# Homo sapiens RPL27, Large ribosomal subunit protein eL27 [P61353] (entries 1 to 254 of 1274)

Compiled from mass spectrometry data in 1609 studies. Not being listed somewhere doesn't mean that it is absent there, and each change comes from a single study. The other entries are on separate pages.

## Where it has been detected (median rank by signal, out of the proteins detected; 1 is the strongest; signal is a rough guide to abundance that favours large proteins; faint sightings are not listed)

- limbal epithelial stem cells: #43 of 4100 (1 study)
- DAOY cells: #56 of 5900 (2 studies, 51 to 61)
- Flp-In 293 cells: #68 of 7700 (1 study)
- OV231 cells: #71 of 7200 (1 study)
- OV81.2 cells: #76 of 7200 (1 study)
- microglia: #77 of 7200 (1 study)
- HEK293A cells: #60 of 4400 (1 study)
- intrahepatic cholangiocarcinoma cell lines: #50 of 2700 (1 study)
- HEK293 Flp-In cells: #100 of 8400 (1 study)
- rectal cancer: #72 of 4000 (1 study)
- OVCAR-3 cells: #98 of 7300 (3 studies, 78 to 220)
- DU145 cells: #92 of 6200 (2 studies, 63 to 120)
- kidney endothelial cells: #110 of 8500 (1 study)
- lymphoma cell lines: #110 of 9100 (1 study)
- CD8+ CAR-T cells: #96 of 6400 (1 study)
- blood outgrowth endothelial cells: #110 of 8300 (1 study)
- HT-1080 cells: #92 of 5000 (5 studies, 56 to 320)
- brain endothelial cells: #120 of 8500 (1 study)
- HT-29 cells: #110 of 7100 (6 studies, 60 to 1800)
- lung endothelial cells: #130 of 8500 (1 study)
- LN-18 cells: #65 of 2300 (1 study)
- trophectoderm-like cells: #130 of 8600 (1 study)
- HMEC-1 cells: #82 of 3300 (1 study)
- skin organoid epidermis: #120 of 7100 (1 study)
- KM12SM cells: #120 of 6700 (1 study)
- LP-1 cells: #140 of 8100 (1 study)
- BE(2)-C cells: #110 of 5400 (2 studies, 110 to 120)
- colon cancer cells: #120 of 6100 (1 study)
- cardiac endothelial cells: #140 of 8400 (1 study)
- BLM cells: #140 of 7700 (1 study)
- patient-derived tumoroids: #130 of 6600 (1 study)
- aortic smooth muscle cells: #120 of 5300 (1 study)
- PEO1 cells: #130 of 6300 (1 study)
- MDA-MB-415 cells: #100 of 4000 (1 study)
- HAP1 cells: #140 of 7000 (12 studies, middle half 99 to 500)
- KM12C cells: #130 of 6800 (1 study)
- ChiPS4 cells: #100 of 3900 (1 study)
- liver endothelial cells: #150 of 8400 (1 study)
- iPSC-derived dopaminergic neurons: #160 of 8800 (1 study)
- OPM-2 cells: #160 of 8100 (1 study)
- Purkinje cells: #100 of 3400 (1 study)
- IMR-90 cells: #150 of 7500 (1 study)
- KCNR cells: #160 of 8700 (1 study)
- SK-MEL-147 cells: #160 of 8000 (1 study)
- NCI-H1650 cells: #100 of 3300 (1 study)
- T-REx-293 cells: #150 of 7100 (2 studies, 130 to 180)
- A2780 cells: #140 of 6100 (4 studies, 100 to 800)
- MOLT-16 cells: #110 of 3400 (1 study)
- MelJuSo cells: #130 of 5000 (2 studies, 72 to 190)
- SU.86.86 cells: #160 of 7900 (1 study)
- SK-N-BE(2) cells: #150 of 6600 (2 studies, 55 to 240)
- SW480 cells: #150 of 6500 (9 studies, middle half 110 to 220)
- exocrine pancreas: #140 of 5800 (2 studies, 130 to 150)
- HCC1937 cells: #120 of 4100 (1 study)
- RCC4 cells: #150 of 6300 (1 study)
- LPS141 cells: #160 of 6600 (1 study)
- SK-HEP-1 cells: #120 of 3600 (1 study)
- HEK293T cells (Homo sapiens with Severe acute respiratory syndrome coronavirus 2): #140 of 5200 (1 study)
- VL-17A cells: #150 of 6100 (1 study)
- pelvis bone marrow: #140 of 5500 (1 study)
- A431 cells: #150 of 6200 (4 studies, 44 to 310)
- NT2-D1 cells: #140 of 4800 (1 study)
- OCI-AML3 cells: #130 of 4300 (3 studies, 100 to 510)
- prostate cancer organoids: #170 of 7100 (1 study)
- Ramos cells: #130 of 4500 (5 studies, 50 to 280)
- ES-2 cells: #140 of 4800 (1 study)
- H460 cells: #140 of 4800 (2 studies, 90 to 190)
- vertebra bone marrow: #150 of 5400 (1 study)
- MV4-11 cells: #160 of 6300 (6 studies, 61 to 430)
- H1792 cells: #110 of 2900 (1 study)
- SiHa cells (Homo sapiens with Human papillomavirus type 16): #130 of 3900 (1 study)
- AGS cells: #150 of 5300 (3 studies, 140 to 160)
- CHLA-266 cells: #110 of 2700 (1 study)
- cholangiocytes: #180 of 7500 (1 study)
- iPSC-derived cardiomyocyte differentiation culture: #140 of 4400 (1 study)
- MEG-01 cells: #180 of 7300 (2 studies, 170 to 200)
- A375R cells: #160 of 5600 (1 study)
- endothelial colony forming cells: #200 of 8300 (1 study)
- A375 cells: #160 of 5600 (16 studies, middle half 130 to 340)
- aortic endothelial cells: #170 of 6100 (2 studies, 140 to 210)
- HUVEC-CS cells: #170 of 5900 (1 study)
- imBMEP-A cells: #130 of 3500 (1 study)
- MUTZ-3 cells: #140 of 4200 (1 study)
- SK-MEL-28 cells: #190 of 7000 (2 studies, 140 to 230)
- SW620 cells: #160 of 5000 (6 studies, 84 to 1200)
- OMM2.5 cells: #130 of 3400 (1 study)
- iPSC-derived astrocytes: #190 of 6800 (4 studies, 83 to 2200)
- induced hepatocytes: #170 of 5900 (1 study)
- NCI-H1975 cells: #170 of 5500 (2 studies, 110 to 230)
- SK-N-BE(2)-C cells: #160 of 4700 (1 study)
- amniotic fluid cells: #120 of 2700 (1 study)
- RD cells: #200 of 7700 (2 studies, 170 to 240)
- HFE145 cells: #110 of 2400 (1 study)
- VCaP cells: #180 of 6300 (2 studies, 97 to 270)
- LUHMES cells: #160 of 4700 (2 studies, 62 to 260)
- JSQ-3 cells: #140 of 3300 (1 study)
- induced pluripotent stem cells: #200 of 7000 (20 studies, middle half 110 to 410)
- CCRF-CEM cells: #140 of 3600 (1 study)
- ventricular zone: #120 of 2600 (1 study)
- neuroepithelial stem cells: #140 of 3200 (1 study)
- A1847 cells: #160 of 4400 (1 study)
- SCC-25 cells: #140 of 3300 (1 study)
- hematopoietic stem cells: #140 of 3500 (1 study)
- neural progenitor cells: #210 of 7300 (3 studies, 190 to 500)
- MAST109 cells: #230 of 8700 (1 study)
- ACHN cells: #140 of 3400 (1 study)
- JHOC-5 cells: #200 of 6900 (2 studies)
- H4 cells: #180 of 5100 (1 study)
- HPNE cells: #170 of 4900 (1 study)
- HSC-6 cells: #140 of 3200 (1 study)
- differentiated neural progenitor cells: #190 of 5900 (1 study)
- MFM223 and MDA-MB-231 cells: #210 of 6900 (1 study)
- IGROV1 cells: #180 of 5200 (1 study)
- teratoma: #150 of 3400 (1 study)
- induced neurons: #190 of 5900 (5 studies, 170 to 420)
- iPSC-derived midbrain progenitor cells: #210 of 6700 (1 study)
- SH-SY5Y cells: #220 of 7100 (16 studies, middle half 180 to 350)
- hCMEC/D3 cells: #190 of 5500 (2 studies, 79 to 300)
- Jurkat cells: #180 of 5000 (20 studies, middle half 150 to 450)
- HEK293 cells: #190 of 5400 (53 studies, middle half 130 to 270)
- P12-ICHIKAWA cells: #150 of 3300 (1 study)
- BJ-5ta cells: #210 of 6400 (1 study)
- iPSC-derived cardiac cells: #220 of 6800 (1 study)
- trophectoderm stem cells: #140 of 3000 (1 study)
- tumor pericytes: #200 of 5600 (1 study)
- KYSE-270 cells: #240 of 8300 (1 study)
- EGI-1 cells: #200 of 5800 (1 study)
- cortical plate: #140 of 2600 (1 study)
- cardiac microtissue: #150 of 3300 (1 study)
- iPSC-derived podocytes: #160 of 3400 (1 study)
- Huh7 cells: #220 of 6500 (14 studies, middle half 110 to 420)
- SEM cells: #240 of 8100 (1 study)
- lentoid bodies: #250 of 8700 (1 study)
- articular chondrocytes: #230 of 7200 (1 study)
- NUGC-4 cells: #130 of 2300 (1 study)
- pluripotent stem cells: #200 of 5600 (1 study)
- SW48 cells: #160 of 3400 (1 study)
- lung adenocarcinoma cells: #210 of 5600 (3 studies, 180 to 380)
- umbilical vein endothelial cells: #180 of 4100 (6 studies, 120 to 580)
- stratum corneum: #160 of 3500 (1 study)
- NIH:OVCAR-3 cells: #190 of 4900 (1 study)
- glioma stem cells: #230 of 7000 (3 studies, 210 to 230)
- brain microvascular endothelial cells: #190 of 4900 (5 studies, 160 to 280)
- NCI-H2030 cells: #210 of 5600 (2 studies, 200 to 220)
- A549-ACE2 cells (Homo sapiens with Severe acute respiratory syndrome-related coronavirus): #210 of 5700 (1 study)
- HBEC3-KT cells: #190 of 4600 (1 study)
- mobilized peripheral blood CD34+ cells: #260 of 8300 (1 study)
- NCI-H660 cells: #280 of 9500 (1 study)
- K562 cells: #220 of 5900 (23 studies, middle half 110 to 440)
- HFF-1 cells (Homo sapiens with Human betaherpesvirus 5): #200 of 5100 (1 study)
- ECRF24 cells: #160 of 3300 (1 study)
- adipose-derived stem cells: #160 of 3100 (1 study)
- AML blasts: #220 of 5800 (2 studies, 120 to 330)
- MKN45 cells: #140 of 2400 (1 study)
- Huh7 cells (Homo sapiens with Zika virus): #120 of 1800 (1 study)
- SK-MEL-2 cells: #240 of 6600 (1 study)
- leukemic stem/progenitor cells: #260 of 7800 (1 study)
- H1299 cells: #260 of 7300 (3 studies, 80 to 350)
- SK-N-BE(2) cells (Homo sapiens with Human alphaherpesvirus 3): #220 of 5600 (1 study)
- breast cell lines: #150 of 2300 (1 study)
- LS174T cells: #210 of 4700 (2 studies, 170 to 240)
- dermal fibroblasts: #220 of 5300 (10 studies, middle half 180 to 240)
- pancreatic cancer cells: #240 of 6300 (3 studies, 220 to 1100)
- TT cells: #280 of 8100 (1 study)
- cultured cancer cells: #280 of 8300 (1 study)
- pelvis: #230 of 5400 (1 study)
- HMy2.C1R cells: #270 of 7700 (1 study)
- myotubes: #160 of 2500 (3 studies, 120 to 230)
- gingival epithelial cells: #100 of 1100 (1 study)
- Merkel cell carcinoma xenograft tumor (Homo sapiens with Mus musculus): #320 of 11000 (1 study)
- LS180 cells: #320 of 11000 (1 study)
- intermediate monocytes: #200 of 4100 (1 study)
- CuFi-5 cells: #190 of 3700 (1 study)
- AC16 cells: #250 of 6500 (2 studies, 210 to 290)
- brainstem organoids: #170 of 3000 (1 study)
- HPDE cells: #160 of 2500 (1 study)
- OECM-1 cells: #260 of 6700 (1 study)
- Ishikawa cells: #240 of 5400 (2 studies, 170 to 300)
- 2102Ep cells: #180 of 3200 (1 study)
- H4 neuroglioma cells: #190 of 3500 (1 study)
- JeKo-1 cells: #240 of 5500 (1 study)
- T24 cells: #220 of 4400 (4 studies, 180 to 820)
- HFF-1 cells: #220 of 4700 (4 studies, 130 to 320)
- RKO cells: #240 of 5200 (9 studies, middle half 200 to 530)
- HMC3 cells: #290 of 8100 (2 studies, 230 to 350)
- LNCaP AI cells: #270 of 6700 (1 study)
- PEER cells: #190 of 3400 (1 study)
- SK-N-SH cells (Homo sapiens with Japanese encephalitis virus): #190 of 3200 (1 study)
- SCC61 cells: #190 of 3300 (1 study)
- 22Rv1 cells: #240 of 5100 (9 studies, middle half 180 to 440)
- SK-N-SH cells: #190 of 3300 (1 study)
- KM12L4a cells: #250 of 5600 (1 study)
- ERα-CALUX cells: #230 of 4700 (1 study)
- SD-1 cells: #250 of 5700 (1 study)
- AMO-1 cells: #210 of 3900 (2 studies, 160 to 260)
- SK-N-SH cells (Homo sapiens with West Nile virus): #190 of 3200 (1 study)
- cardiac fibroblasts: #190 of 3200 (2 studies, 170 to 210)
- HCT116 cells: #240 of 5100 (34 studies, middle half 160 to 580)
- liver sinusoidal endothelial cells: #280 of 6800 (1 study)
- HSB-2 cells: #200 of 3300 (1 study)
- prostate cancer cells: #230 of 4500 (4 studies, 79 to 1100)
- NLF cells: #200 of 3600 (1 study)
- HD-MB03 cells: #220 of 4300 (2 studies, 150 to 300)
- RPTEC/TERT1 cells: #200 of 3300 (2 studies, 130 to 270)
- gastric cancer cell lines: #300 of 7500 (1 study)
- A549 cells (Homo sapiens with Influenza A virus): #290 of 7100 (4 studies, 150 to 360)
- Mast97 cells: #320 of 8700 (1 study)
- A549 cells: #270 of 6200 (32 studies, middle half 190 to 570)
- U251 cells: #260 of 5400 (3 studies, 210 to 550)
- OVSAHO cells: #240 of 5000 (1 study)
- lung microvascular endothelial cells: #240 of 4600 (1 study)
- SK-MEL-239 cells: #240 of 4700 (1 study)
- DLD-1 cells: #220 of 3800 (9 studies, middle half 190 to 360)
- HCT-15 cells: #270 of 5900 (2 studies, 56 to 480)
- valve interstitial cells: #300 of 7600 (1 study)
- Huh7 cells (Homo sapiens with Dengue virus): #150 of 1800 (1 study)
- NCH82 cells: #180 of 2600 (1 study)
- H441 cells: #310 of 7600 (3 studies, 150 to 510)
- MCF10A cells: #210 of 3400 (11 studies, middle half 150 to 260)
- oral squamous cell carcinoma: #240 of 4600 (1 study)
- iPSC-derived neurons: #290 of 6800 (6 studies, 85 to 1500)
- jejunal enteroids: #290 of 6700 (1 study)
- peripheral blood AML blasts: #270 of 5500 (1 study)
- fibroblasts: #270 of 5700 (6 studies, 57 to 980)
- pancreas: #220 of 3600 (6 studies, 40 to 460)
- cytotrophoblast progenitor cells: #200 of 2900 (1 study)
- NBL-S cells: #230 of 3900 (1 study)
- bone marrow mesenchymal progenitor cells: #220 of 3500 (1 study)
- PC-3 cells: #280 of 5800 (10 studies, middle half 220 to 440)
- SKOV3-IP1 cells: #290 of 6300 (1 study)
- HepG2 cells: #280 of 5800 (21 studies, middle half 150 to 420)
- PSN1 cells: #350 of 8900 (1 study)
- LNCaP cells: #260 of 5000 (8 studies, middle half 170 to 450)
- SUP-T1 cells: #190 of 2700 (2 studies, 93 to 290)
- epidermis of skin equivalent: #230 of 3700 (1 study)
- PL45 cells: #190 of 2500 (1 study)
- neural stem cells: #340 of 8400 (2 studies, 270 to 420)
- colon goblet cells: #310 of 6800 (1 study)
- articular cartilage: #230 of 3800 (2 studies, 190 to 280)
- gingival fibroblasts (Homo sapiens with Human alphaherpesvirus 1): #280 of 5200 (1 study)
- 143B cells: #260 of 4500 (1 study)
- choroid plexus organoids: #300 of 6300 (1 study)
- WM989-A6-G3 cells: #65 of 280 (1 study)
- QBI-293 cells: #320 of 7000 (1 study)
- PNT1A cells: #280 of 5300 (1 study)
- ACH-3P cells: #200 of 2600 (1 study)
- diffuse intrinsic pontine glioma cells: #200 of 2600 (1 study)
- HEK293T cells: #280 of 5100 (48 studies, middle half 130 to 480)
- MM.1S cells: #300 of 5600 (8 studies, middle half 200 to 590)
- embryonic stem cells: #330 of 7100 (6 studies, 72 to 1300)
- T-ALL cells: #270 of 4800 (2 studies, 190 to 360)
- A431/CCKBR cells: #240 of 3500 (1 study)
- low-grade serous ovarian carcinoma cell lines: #290 of 5500 (1 study)
- HFF-1 cells (Homo sapiens with Monkeypox virus): #220 of 3000 (1 study)